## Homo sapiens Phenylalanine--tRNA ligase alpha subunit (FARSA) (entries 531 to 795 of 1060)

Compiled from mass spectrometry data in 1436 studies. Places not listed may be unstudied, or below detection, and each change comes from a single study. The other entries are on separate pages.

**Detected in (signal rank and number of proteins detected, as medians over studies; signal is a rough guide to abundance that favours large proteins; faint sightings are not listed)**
  HSC-6 cells — rank 1000 of 3200 (1 study)
  fibroblasts (Homo sapiens with human cytomegalovirus) — rank 1500 of 6600 (1 study)
  aortic endothelial cells — rank 1400 of 6100 (2 studies, 1100 to 1700)
  left ventricle — rank 1300 of 5000 (5 studies, 950 to 1500)
  HSB-2 cells — rank 1000 of 3300 (1 study)
  IGROV1 cells — rank 1300 of 5200 (1 study)
  coronary artery smooth muscle cells — rank 1100 of 3600 (2 studies, 880 to 1300)
  dermal fibroblasts — rank 1300 of 5300 (10 studies, middle half 1000 to 1700)
  heart — rank 1200 of 4200 (3 studies, 940 to 1700)
  regulatory T cells — rank 1000 of 3100 (1 study)
  H441 cells — rank 1600 of 7600 (3 studies, 980 to 1700)
  osteoblasts — rank 1500 of 7100 (1 study)
  ACHN cells — rank 1100 of 3400 (1 study)
  MCF10A cells — rank 1200 of 4500 (10 studies, middle half 960 to 1500)
  brain organoids (Homo sapiens with Oropouche virus) — rank 1300 of 5200 (1 study)
  TIG-3 cells — rank 1500 of 6700 (1 study)
  ALL-SIL cells — rank 1100 of 3300 (1 study)
  KGN cells — rank 1200 of 4100 (3 studies, 1000 to 1200)
  colorectal adenoma — rank 1300 of 5200 (2 studies, 950 to 1700)
  JSQ-3 cells — rank 1100 of 3300 (1 study)
  SUIT-2 cells — rank 880 of 2300 (2 studies, 810 to 960)
  intrahepatic cholangiocarcinoma cell lines — rank 950 of 2700 (1 study)
  DU145 cells — rank 1500 of 6200 (2 studies, 1100 to 1900)
  pluripotent stem cells — rank 1400 of 5600 (1 study)
  Huh7 cells (Homo sapiens with SARS coronavirus) — rank 1500 of 6500 (1 study)
  SW480 and SW620 cells — rank 1100 of 3700 (1 study)
  anterior lens capsule — rank 1400 of 5500 (1 study)
  glioblastoma primary cells — rank 1100 of 3200 (1 study)
  Caki-2 cells — rank 1100 of 3300 (1 study)
  RERF-LC-KJ cells — rank 1100 of 3300 (1 study)
  A549 cells (Homo sapiens with Severe acute respiratory syndrome coronavirus 2) — rank 1200 of 4100 (4 studies, 780 to 2100)
  PNT1A cells — rank 1400 of 5300 (1 study)
  T47D cells — rank 1200 of 4300 (8 studies, middle half 910 to 1300)
  MDA-MB-415 cells — rank 1200 of 4000 (1 study)
  SK-MEL-239 cells — rank 1300 of 4700 (1 study)
  VM-Cub-1 cells — rank 930 of 2400 (1 study)
  SEM cells — rank 1700 of 8100 (1 study)
  CD8+ T cell clones — rank 1000 of 2800 (1 study)
  luminal progenitor cells — rank 1500 of 5800 (1 study)
  Caki-1 cells — rank 890 of 2200 (3 studies, 610 to 1000)
  right atrium — rank 1400 of 5200 (2 studies, 1300 to 1400)
  MO3.13 cells — rank 820 of 1800 (4 studies, 460 to 1000)
  cardiac fibroblasts — rank 1100 of 3200 (2 studies, 880 to 1300)
  naive pluripotent stem cells — rank 1300 of 4300 (1 study)
  heart left ventricle — rank 1300 of 4300 (4 studies, 1100 to 2200)
  foreskin fibroblasts — rank 1100 of 3000 (3 studies, 210 to 1900)
  primary hepatocytes — rank 1400 of 4900 (3 studies, 1100 to 1600)
  olfactory bulb — rank 1100 of 3000 (2 studies, 900 to 1200)
  iPSC-derived neural cells — rank 1800 of 8300 (1 study)
  CaOV3 cells — rank 1400 of 5000 (1 study)
  myotubes — rank 980 of 2500 (3 studies, 920 to 1400)
  neural stem cells — rank 1800 of 8400 (2 studies, 860 to 2700)
  iPSC-derived microglia — rank 1600 of 6700 (2 studies, 1500 to 1700)
  menstrual blood-derived mesenchymal stem cells — rank 700 of 1300 (1 study)
  SW48 cells — rank 1100 of 3400 (1 study)
  MDA-MB-231 cells — rank 1300 of 4300 (38 studies, middle half 1100 to 1500)
  NCI-H660 cells — rank 1900 of 9500 (1 study)
  LN-229 cells — rank 870 of 2000 (2 studies, 540 to 1200)
  bone marrow — rank 1200 of 3800 (2 studies)
  mesenchymal stem cells — rank 1400 of 4800 (4 studies, 800 to 2600)
  HSMM-C3 cells — rank 1300 of 4100 (1 study)
  left ventricle myocardium — rank 1000 of 2700 (2 studies, 830 to 1200)
  left atrium — rank 1400 of 5300 (1 study)
  bone marrow mesenchymal stromal cells — rank 1400 of 4800 (2 studies, 970 to 1800)
  iris — rank 1000 of 2800 (1 study)
  dermal microvascular endothelial cells — rank 1600 of 6700 (2 studies, 1100 to 2100)
  lung airway cells — rank 770 of 1500 (1 study)
  CHLA-266 cells — rank 1000 of 2700 (1 study)
  proximal colon — rank 790 of 1600 (1 study)
  skeletal muscle — rank 1000 of 2600 (12 studies, middle half 930 to 1300)
  NCI-H23 cells — rank 1500 of 5400 (2 studies, 1400 to 1600)
  mammary epithelial and breast cancer cell lines — rank 1300 of 4300 (1 study)
  mature monocyte-derived dendritic cells (Homo sapiens with human herpesvirus 2) — rank 1200 of 3800 (1 study)
  HFFF-TERT fibroblasts — rank 1700 of 6900 (2 studies, 1600 to 1800)
  honeycomb cyst airway — rank 1200 of 3500 (1 study)
  cerebellar cortex — rank 690 of 1100 (2 studies, 410 to 970)
  HFFF-TERT fibroblasts (Homo sapiens with Vaccinia virus) — rank 1700 of 6900 (2 studies, 1600 to 1800)
  distal colon — rank 810 of 1600 (1 study)
  3D intestinal model — rank 670 of 1100 (1 study)
  HGEK-16 gingival keratinocytes (Homo sapiens with Aggregatibacter aphrophilus with Aggregatibacter actinomycetemcomitans) — rank 1200 of 3300 (1 study)
  HFFF2 cells — rank 1700 of 6700 (1 study)
  BLM cells — rank 1800 of 7700 (1 study)
  pancreatic ductal adenocarcinoma xenograft (Homo sapiens with Mus musculus) — rank 1100 of 2800 (1 study)
  neuroepithelial stem cells — rank 1200 of 3200 (1 study)
  SK-OV-3 cells — rank 1400 of 4400 (4 studies, 620 to 1700)
  HFFF2 cells (Homo sapiens with Human betaherpesvirus 5) — rank 1700 of 6800 (1 study)
  LX-2 cells — rank 1800 of 7300 (2 studies, 1300 to 2200)
  HPDE cells — rank 1000 of 2500 (1 study)
  prostate tumor xenograft — rank 800 of 1500 (1 study)
  subcutaneous adipose tissue — rank 1400 of 4800 (2 studies, 1000 to 1800)
  3D bone model — rank 1200 of 3300 (1 study)
  hCMEC/D3 cells — rank 1500 of 5500 (2 studies, 1000 to 2100)
  chronic lymphocytic leukemia cells — rank 1300 of 3800 (3 studies, 1200 to 1800)
  prostate — rank 1400 of 4700 (2 studies, 1200 to 1600)
  T24 cells — rank 1100 of 3000 (3 studies, 150 to 1200)
  HCT-15 cells — rank 1600 of 5900 (2 studies, 750 to 2500)
  LS174T cells — rank 1400 of 4700 (2 studies, 1100 to 1800)
  BT-549 cells — rank 1600 of 5900 (4 studies, 1500 to 1900)
  SK-MEL-147 cells — rank 1900 of 8000 (1 study)
  neural stem cell spheroids — rank 1100 of 2600 (1 study)
  intervertebral disc — rank 790 of 1400 (1 study)
  CD4+CCR6+ T cells — rank 1500 of 5000 (1 study)
  KM12L4a cells — rank 1600 of 5600 (1 study)
  cervical squamous cell carcinoma cells — rank 1700 of 6300 (1 study)
  H1944 cells — rank 1100 of 2700 (1 study)
  breast — rank 1000 of 2300 (6 studies, 540 to 1600)
  white matter — rank 1300 of 3600 (3 studies, 880 to 1400)
  MUTZ-3 cells — rank 1400 of 4200 (1 study)
  nasal mucosa — rank 1300 of 4000 (1 study)
  skeletal muscle fibers — rank 1000 of 2400 (4 studies, 790 to 1200)
  cortical neurons — rank 990 of 2200 (1 study)
  kidney — rank 1300 of 3900 (5 studies, 770 to 2100)
  differentiated neurons — rank 1200 of 3200 (1 study)
  kidney tubulointerstitium — rank 1800 of 6800 (1 study)
  retinal pigment epithelium — rank 1800 of 7100 (1 study)
  QH cells — rank 1300 of 3500 (1 study)
  EBC-1 cells — rank 1500 of 5000 (2 studies)
  valve interstitial cells — rank 1900 of 7600 (1 study)
  transplanted colon organoids — rank 1500 of 4700 (1 study)
  iPSC-derived skeletal muscle cells — rank 730 of 1200 (1 study)
  pancreatic tumor — rank 2000 of 8200 (2 studies, 1600 to 2300)
  oral squamous cell carcinoma — rank 1500 of 4600 (1 study)
  air-liquid interface bronchial epithelial cultures (Homo sapiens with Rhinovirus C) — rank 940 of 1900 (1 study)
  HFFF-TERT fibroblasts (Homo sapiens with Human betaherpesvirus 5) — rank 1800 of 7000 (2 studies, 1600 to 2000)
  iPSC-derived astrocytes — rank 1800 of 6800 (4 studies, 1100 to 3300)
  ES-2 cells — rank 1500 of 4800 (1 study)
  adrenal gland — rank 1700 of 6300 (3 studies, 1600 to 2500)
  HGEK-16 gingival keratinocytes (Homo sapiens with Aggregatibacter actinomycetemcomitans) — rank 1200 of 3300 (1 study)
  WM-266-4 cells — rank 1100 of 2500 (1 study)
  pancreatic stellate cells — rank 1400 of 4200 (1 study)
  MEL202 R625G-DEG cells — rank 1900 of 7900 (1 study)
  oocytes — rank 950 of 1900 (1 study)
  KCNR cells — rank 2000 of 8700 (1 study)
  CD4+ CAR-T cells — rank 1600 of 5100 (1 study)
  liver microtissues — rank 790 of 1300 (1 study)
  cultured breast cell line — rank 1800 of 6900 (1 study)
  lung — rank 1300 of 3400 (9 studies, middle half 1000 to 1500)
  Huh7 cells (Homo sapiens with MERS coronavirus) — rank 1800 of 6900 (1 study)
  brown adipocytes — rank 1200 of 3100 (1 study)
  HGEK-16 gingival keratinocytes (Homo sapiens with Aggregatibacter aphrophilus) — rank 1300 of 3300 (1 study)
  embryoid bodies — rank 1900 of 7200 (1 study)
  MDA-MB-435 cells — rank 1000 of 2000 (1 study)
  small airway — rank 1100 of 2600 (1 study)
  HGEK-16 gingival keratinocytes — rank 1200 of 3100 (1 study)
  placental villi — rank 1300 of 3200 (1 study)
  pelvis bone marrow — rank 1700 of 5500 (1 study)
  kidney tubules — rank 1600 of 5000 (1 study)
  intervertebral disc (Homo sapiens with Mycobacterium tuberculosis) — rank 840 of 1400 (1 study)
  umbilical cord blood — rank 1100 of 2200 (1 study)
  skin — rank 1300 of 3400 (11 studies, middle half 960 to 1800)
  thoracic aorta — rank 1900 of 6800 (1 study)
  glioblastoma stem cells — rank 1200 of 2900 (2 studies, 830 to 1600)
  pancreatic tumor epithelium — rank 1300 of 3200 (1 study)
  exocrine pancreas parenchyma — rank 1100 of 2500 (1 study)
  BT12 cells — rank 1100 of 2400 (1 study)
  SK-N-SH cells (Homo sapiens with West Nile virus) — rank 1300 of 3200 (1 study)
  KURAMOCHI cells — rank 1600 of 5100 (1 study)
  pancreatic stroma — rank 1700 of 5300 (1 study)
  microglia — rank 2000 of 7200 (1 study)
  UMRC-2 cells — rank 1100 of 2400 (1 study)
  myocardium — rank 1800 of 6000 (1 study)
  RPTEC/TERT1 cells — rank 1300 of 3300 (2 studies, 1200 to 1500)
  motor cortex — rank 1300 of 3000 (1 study)
  ReN-derived astrocytes — rank 1100 of 2300 (1 study)
  Mast97 cells — rank 2200 of 8700 (1 study)
  Huh7 cells (Homo sapiens with Poliovirus) — rank 980 of 1800 (1 study)
  CFPAC-1 cells — rank 1100 of 2200 (2 studies)
  BJ fibroblasts — rank 1200 of 2500 (1 study)
  lymph node — rank 1100 of 2000 (1 study)
  monocyte-derived mature dendritic cells (Homo sapiens with Human alphaherpesvirus 2) — rank 1500 of 3900 (1 study)
  786-O cells — rank 1000 of 1900 (2 studies, 960 to 1100)
  vertebra — rank 1800 of 5700 (1 study)
  JHOC-5 cells — rank 2000 of 6900 (2 studies, 1900 to 2000)
  B cells — rank 1300 of 2900 (3 studies, 400 to 1500)
  esophageal epithelium — rank 1200 of 2500 (1 study)
  brainstem organoids — rank 1300 of 3000 (1 study)
  pelvis — rank 1700 of 5400 (1 study)
  SiHa cells (Homo sapiens with Human papillomavirus type 16) — rank 1500 of 3900 (1 study)
  mitral valve — rank 1300 of 3000 (1 study)
  pleura — rank 1800 of 5500 (1 study)
  podocytes — rank 1200 of 2700 (2 studies, 1100 to 1300)
  nasal epithelium ALI culture — rank 1600 of 4300 (1 study)
  granulosa cells — rank 1500 of 4000 (4 studies, 1000 to 1700)
  SeAx cells — rank 1400 of 3500 (1 study)
  interventricular septum — rank 1800 of 5400 (1 study)
  Tig120 fibroblasts — rank 1400 of 3500 (1 study)
  metastatic pancreatic ductal adenocarcinoma tumor — rank 2000 of 7000 (1 study)
  nasal epithelium ALI culture (Homo sapiens with Severe acute respiratory syndrome coronavirus 2) — rank 1600 of 4300 (1 study)
  HFF cells infected with parasites (Toxoplasma gondii with Homo sapiens) — rank 1500 of 4000 (1 study)
  BT-20 cells — rank 1900 of 6000 (2 studies, 1200 to 2600)
  differentiated neural progenitor cells — rank 1900 of 5900 (1 study)
  iPSC-derived astrocytes (Homo sapiens with JC polyomavirus) — rank 2100 of 7600 (1 study)
  HPAC cells — rank 1200 of 2200 (2 studies, 1100 to 1200)
  CuFi-5 cells — rank 1500 of 3700 (1 study)
  placental villi (Homo sapiens with Zika virus) — rank 1400 of 3200 (1 study)
  metastatic tumor — rank 1100 of 2100 (1 study)
  jejunal enterocytes — rank 1900 of 6200 (1 study)
  stem cell-derived cerebral organoids — rank 1900 of 5600 (1 study)
  SK-N-SH cells — rank 1400 of 3300 (1 study)
  SK-N-SH cells (Homo sapiens with Japanese encephalitis virus) — rank 1400 of 3200 (1 study)
  liver spheroids — rank 1900 of 5900 (1 study)
  skull bone marrow — rank 1700 of 4300 (1 study)
  intermediate monocytes — rank 1600 of 4100 (1 study)
  OVSAHO cells — rank 1800 of 5000 (1 study)
  HCC827 cells — rank 1700 of 4500 (2 studies, 460 to 2900)
  monocyte-derived mature dendritic cells (Homo sapiens with Human alphaherpesvirus 1) — rank 1600 of 3900 (1 study)
  hTERT-BJ-5ta fibroblasts — rank 1200 of 2300 (1 study)
  astrocytes — rank 1800 of 4800 (2 studies, 1500 to 2000)
  kidney organoids — rank 1600 of 3800 (2 studies, 1300 to 1800)
  cardiac microtissue — rank 1500 of 3300 (1 study)
  hepatic progenitor cells — rank 1500 of 3400 (1 study)
  temporal artery — rank 1700 of 4200 (1 study)
  Huh7 cells (Homo sapiens with Severe acute respiratory syndrome coronavirus 2) — rank 2000 of 5900 (2 studies, 1500 to 2400)
  bone marrow leukemic blasts — rank 1200 of 2200 (1 study)
  induced hepatocytes — rank 2000 of 5900 (1 study)
  hepatocyte-like cells — rank 1500 of 3300 (1 study)
  Flp-In T-REx 293 cells — rank 2400 of 8300 (1 study)
  Capan-2 cells — rank 1300 of 2400 (3 studies, 990 to 1300)
  alveolar type 2 epithelial cells — rank 1300 of 2600 (1 study)
  liver — rank 1800 of 4700 (21 studies, middle half 1400 to 2200)
  CHP-212 cells — rank 1100 of 1900 (1 study)
  iPSC-derived neuronal cells — rank 2300 of 7600 (1 study)
  cytotrophoblast progenitor cells — rank 1400 of 2900 (1 study)
  monocyte-derived macrophages — rank 2000 of 5700 (6 studies, 1600 to 2800)
  gastric tumor tissue — rank 1000 of 1500 (1 study)
  semen — rank 1100 of 1800 (1 study)
  left atrial appendage — rank 1200 of 2200 (1 study)
  peripheral blood leukocytes — rank 1700 of 4100 (1 study)
  SGBS preadipocytes — rank 1400 of 2600 (1 study)
  kidney cortex — rank 1800 of 4600 (2 studies, 1600 to 2000)
  MDA-MB-231-LM2 cells — rank 2000 of 5600 (1 study)
  glomerulus — rank 1100 of 1900 (1 study)
  peripheral blood mononuclear cells — rank 2100 of 5900 (5 studies, 590 to 2200)
  MAST109 cells — rank 2500 of 8700 (1 study)
  monocyte-derived mature dendritic cells — rank 1700 of 3900 (1 study)
  vertebra bone marrow — rank 2000 of 5400 (1 study)
  astrocytes (Homo sapiens with Severe acute respiratory syndrome coronavirus 2) — rank 2000 of 5600 (1 study)
  mature monocyte-derived dendritic cells (Homo sapiens with human herpesvirus 1) — rank 1700 of 3800 (1 study)
  ascending colon — rank 1300 of 2300 (1 study)
  bone marrow stromal stem cells — rank 1700 of 3700 (1 study)
  brainstem — rank 1800 of 4000 (1 study)
  astrocytes (Homo sapiens with Human immunodeficiency virus 1 with Severe acute respiratory syndrome coronavirus 2) — rank 2100 of 5600 (1 study)
  SU-DIPGXIII cells — rank 1400 of 2600 (1 study)
  OV81.2 cells — rank 2400 of 7200 (1 study)
  amniotic fluid cells — rank 1400 of 2700 (1 study)
  appendix — rank 1300 of 2000 (1 study)
  fibroblasts (Homo sapiens with Murine respirovirus) — rank 2400 of 7300 (1 study)
  placenta — rank 1300 of 2100 (2 studies, 830 to 1700)
  diffuse intrinsic pontine glioma cells — rank 1400 of 2600 (1 study)
  monocytes — rank 1500 of 2900 (4 studies, 640 to 1900)
  hepatocytes — rank 1900 of 4500 (5 studies, 1300 to 2300)
  NIH:OVCAR-3 cells — rank 2000 of 4900 (1 study)
  mature monocyte-derived dendritic cells — rank 1800 of 3800 (1 study)
  low-density neutrophils — rank 1700 of 3200 (1 study)
  right atrial appendage — rank 1800 of 3900 (1 study)
  urinary bladder — rank 2000 of 4600 (1 study)
  ileum — rank 1700 of 3500 (1 study)
  Panc 10.05 cells — rank 2200 of 5500 (1 study)
  type 2 skeletal muscle fibers — rank 1300 of 1900 (1 study)
  Huh7 cells (Homo sapiens with Zika virus) — rank 1300 of 1800 (1 study)
  OMM2.3 cells — rank 1700 of 3300 (1 study)
  neutrophils — rank 1700 of 3100 (4 studies, 1400 to 1900)
  platelets — rank 1800 of 3500 (3 studies, 1500 to 2200)
  amnion — rank 1400 of 2100 (1 study)
  blood neutrophils — rank 1900 of 4100 (5 studies, 1500 to 2000)